# CL 38:7_40:8

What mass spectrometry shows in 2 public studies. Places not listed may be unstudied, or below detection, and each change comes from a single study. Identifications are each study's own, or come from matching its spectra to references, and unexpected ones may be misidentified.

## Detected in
- brown adipose tissue (Mus musculus) | 1 study
- kidney (Mus musculus) | 1 study

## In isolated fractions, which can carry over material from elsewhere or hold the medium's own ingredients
- heart, mitochondria (Mus musculus) | 1 study